## Interaction partners of the short ATG7(2) isoform in human Huh7 liver cancer cells: FLAG pull-down versus empty vector

ATG7 is the E1-like enzyme that starts the conjugation cascades attaching ATG12 to ATG5 and lipidating LC3/GABARAP proteins on growing autophagosome membranes. A short splice isoform, ATG7(2), cannot carry out this lipidation. A FLAG-tagged ATG7(2) was expressed from a doxycycline-inducible construct in Huh7 hepatoma cells and purified on anti-FLAG beads. Co-purifying proteins were compared with anti-FLAG pull-downs from cells carrying an empty vector.

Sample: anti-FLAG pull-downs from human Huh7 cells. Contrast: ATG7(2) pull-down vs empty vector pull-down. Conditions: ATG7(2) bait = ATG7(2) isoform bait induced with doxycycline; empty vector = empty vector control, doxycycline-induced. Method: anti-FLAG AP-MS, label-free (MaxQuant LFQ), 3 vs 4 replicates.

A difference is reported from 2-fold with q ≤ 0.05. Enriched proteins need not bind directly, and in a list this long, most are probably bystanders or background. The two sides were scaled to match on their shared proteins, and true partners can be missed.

Of 1387 proteins tested, 156 were enriched.

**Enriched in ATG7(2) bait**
* ATG7 [27x, 3/3 agree, q=0.002]
* SCO2 [9.3x, 3/3 agree, q=0.0002]
* TUBA1C [8.9x, 3/3 agree, q=0.001]
* SLC25A22 [6.8x, 3/3 agree, q=0.0004]
* DNAJA1 [6.7x, 3/3 agree, q=4e-05]
* TUBB2B [5.6x, 3/3 agree, q=0.0002]
* AJUBA [5.3x, 3/3 agree, q=0.0001]
* HSPA1A [5.3x, 3/3 agree, q=6e-05]
* DPM1 [5.1x, 3/3 agree, q=0.0005]
* HSPBP1 [4.8x, 3/3 agree, q=0.002]
* NDUFA4 [4.6x, 3/3 agree, q=4e-05]
* MAIP1 [4.5x, 3/3 agree, q=0.0002]
* GCDH [4.3x, 3/3 agree, q=0.0001]
* TUBB4B [4.3x, 3/3 agree, q=0.0002]
* SLC25A11 [4.3x, 3/3 agree, q=0.0002]
* SLC25A6 [4.1x, 3/3 agree, q=0.0001]
* TUBA1B [4.1x, 3/3 agree, q=0.0003]
* SLC25A13 [4x, 3/3 agree, q=4e-05]
* SFXN3 [4x, 3/3 agree, q=0.003]
* TUBB6 [3.9x, 3/3 agree, q=0.0002]
* TUBB2A [3.9x, 2/2 agree, q=0.003]
* DNAJC7 [3.9x, 3/3 agree, q=0.002]
* DNAJA2 [3.9x, 3/3 agree, q=4e-05]
* PDLIM5 [3.7x, 3/3 agree, q=4e-05]
* TUBB8 [3.6x, 3/3 agree, q=0.003]
* COX20 [3.6x, 3/3 agree, q=0.001]
* SLC25A5 [3.5x, 3/3 agree, q=6e-05]
* SLC25A10 [3.5x, 3/3 agree, q=0.001]
* PDLIM7 [3.4x, 3/3 agree, q=0.0001]
* RCN1 [3.3x, 3/3 agree, q=0.0002]
* SLC25A1 [3.3x, 3/3 agree, q=0.0002]
* CNP [3.3x, 3/3 agree, q=0.003]
* NOC2L [3.3x, 3/3 agree, q=0.0004]
* FKBP8 [3.3x, 3/3 agree, q=0.0002]
* TRIP6 [3.3x, 3/3 agree, q=5e-05]
* TIMM23/TIMM23B [3.3x, 3/3 agree, q=0.005]
* PRKDC [3.2x, 3/3 agree, q=0.002]
* CLN6 [3.2x, 3/3 agree, q=0.0002]
* RHOT2 [3.2x, 3/3 agree, q=0.0002]
* SLC25A15 [3.1x, 3/3 agree, q=0.001]
* ARL1 [3.1x, 3/3 agree, q=0.01]
* HIGD1A [3.1x, 3/3 agree, q=0.002]
* UBE2G2 [3.1x, 3/3 agree, q=0.02]
* TMEM165 [3.1x, 3/3 agree, q=0.001]
* PREB [3x, 3/3 agree, q=0.002]
* POLR2C [3x, 3/3 agree, q=0.007]
* TES [3x, 3/3 agree, q=0.006]
* RAF1 [3x, 3/3 agree, q=0.0004]
* MT1X/MT2A/MT1G/… [3x, 3/3 agree, q=0.002]
* DNAJB11 [3x, 3/3 agree, q=0.002]
* CHP1 [2.9x, 3/3 agree, q=0.0004]
* TRAFD1 [2.9x, 3/3 agree, q=0.001]
* HAX1 [2.8x, 3/3 agree, q=0.002]
* FASTKD5 [2.8x, 3/3 agree, q=0.002]
* CDC42EP1 [2.8x, 3/3 agree, q=0.0004]
* DNAJB12 [2.7x, 3/3 agree, q=0.001]
* TIMM50 [2.7x, 3/3 agree, q=0.0002]
* BAG2 [2.7x, 3/3 agree, q=0.002]
* SLC25A3 [2.7x, 3/3 agree, q=0.0001]
* ATP5MK [2.6x, 3/3 agree, q=0.009]
* IGBP1 [2.6x, 3/3 agree, q=0.0004]
* SDF2L1 [2.6x, 3/3 agree, q=0.007]
* RNF5 [2.6x, 3/3 agree, q=0.003]
* AIP [2.6x, 3/3 agree, q=0.005]
* TUBB [2.6x, 3/3 agree, q=0.02]
* FAF2 [2.6x, 3/3 agree, q=0.0002]
* YME1L1 [2.6x, 3/3 agree, q=0.004]
* NTPCR [2.6x, 3/3 agree, q=0.008]
* AIFM1 [2.5x, 3/3 agree, q=0.0002]
* SDF4 [2.5x, 3/3 agree, q=0.0002]
* TRIP13 [2.5x, 3/3 agree, q=0.003]
* TMED2 [2.5x, 3/3 agree, q=0.006]
* NCLN [2.5x, 3/3 agree, q=0.004]
* HSPA8 [2.5x, 3/3 agree, q=0.0002]
* C1QBP [2.4x, 3/3 agree, q=0.02]
* TMEM126A [2.4x, 3/3 agree, q=0.01]
* HS2ST1 [2.4x, 2/2 agree, q=0.009]
* SPTLC1 [2.3x, 3/3 agree, q=0.0004]
* ATP5ME [2.3x, 2/2 agree, q=0.004]
* ATP2C1 [2.3x, 3/3 agree, q=0.01]
* HSD17B11 [2.3x, 3/3 agree, q=0.002]
* PTGES3 [2.3x, 3/3 agree, q=0.006]
* NUP205 [2.3x, 3/3 agree, q=0.002]
* SLC16A1 [2.2x, 3/3 agree, q=0.006]
* ATP5MF [2.2x, 3/3 agree, q=0.05]
* RCN2 [2.2x, 3/3 agree, q=0.04]
* SSR4 [2.2x, 3/3 agree, q=0.0002]
* CISD1 [2.2x, 3/3 agree, q=0.008]
* EMD [2.2x, 3/3 agree, q=0.005]
* TOMM22 [2.2x, 3/3 agree, q=0.004]
* DHCR24 [2.1x, 3/3 agree, q=0.006]
* LIMS1 [2.1x, 3/3 agree, q=0.003]
* CCDC47 [2.1x, 3/3 agree, q=0.0004]
* GGCX [2.1x, 3/3 agree, q=0.001]
* PYCR1 [2.1x, 3/3 agree, q=0.02]
* ERLIN1 [2.1x, 3/3 agree, q=0.01]
* IRAK2 [2.1x, 3/3 agree, q=0.03]
* RACK1 [2.1x, 3/3 agree, q=0.02]
* NDUFA8 [2.1x, 3/3 agree, q=0.006]
* TOMM40 [2.1x, 3/3 agree, q=0.001]
* ILK [2.1x, 3/3 agree, q=0.007]
* NUBPL [2x, 3/3 agree, q=0.02]
* TMT1B [2x, 3/3 agree, q=0.008]
* SUCLG1 [2x, 3/3 agree, q=0.02]
* ANAPC7 [2x, 3/3 agree, q=0.006]
* RBX1 [2x, 3/3 agree, q=0.01]

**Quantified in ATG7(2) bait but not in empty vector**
* ATG3 [3/3 replicates]
* BHMT2/BHMT [3/3 replicates]
* ZNF706 [3/3 replicates]
* DNAJB6/DNAJB8 [3/3 replicates]
* PTRH2 [3/3 replicates]
* CHCHD4 [3/3 replicates]
* ABRAXAS2 [3/3 replicates]
* RBPMS [3/3 replicates]
* ERGIC2 [3/3 replicates]
* DNAJB2 [3/3 replicates]
* STUB1 [3/3 replicates]
* HK2 [3/3 replicates]
* CBR4 [3/3 replicates]
* UBQLN4 [3/3 replicates]
* SLC27A4 [3/3 replicates]
* EIF2S1 [3/3 replicates]
* ROMO1 [3/3 replicates]
* FHL2 [3/3 replicates]
* UQCR10 [3/3 replicates]
* PSMG1 [3/3 replicates]
* MKRN2 [3/3 replicates]
* TUBA4A [3/3 replicates]
* VAMP5 [3/3 replicates]
* UMPS [3/3 replicates]
* DHRS7B [3/3 replicates]
* ANAPC1 [3/3 replicates]
* BCL2L1 [3/3 replicates]
* GALK1 [3/3 replicates]
* SNRPA1 [3/3 replicates]
* RSU1 [3/3 replicates]
* VPS4A/VPS4B [3/3 replicates]
* SNRPE [3/3 replicates]
* UBE2L3 [3/3 replicates]
* RDH10 [3/3 replicates]
* MGAT2 [3/3 replicates]
* POLD1 [3/3 replicates]
* RIPK1 [3/3 replicates]
* SUPT4H1 [3/3 replicates]
* POLR2K [3/3 replicates]
* SFXN4 [3/3 replicates]
* CNNM3 [3/3 replicates]
* PLBD2 [3/3 replicates]
* RAP1A [3/3 replicates]
* TUBGCP2 [3/3 replicates]
* ATP6V1C1 [3/3 replicates]
* PTPRK [3/3 replicates]
* LSM3 [3/3 replicates]
* ALDH7A1 [3/3 replicates]
* TMA16 [3/3 replicates]
* SKP2 [3/3 replicates]

Among the proteins enriched with ATG7(2) are many mitochondrial inner-membrane carriers of the SLC25 family (SLC25A5, A6, A10, A11, A13, A22) and cytochrome c oxidase assembly factors such as SCO2 and COX20, alongside tubulins and Hsp70/DnaJ chaperones. Chaperone and tubulin enrichment is common for overexpressed baits and may partly reflect folding of the bait itself. ATG3 and hexokinase-2 were detected in the ATG7(2) pull-downs but not in the empty-vector controls.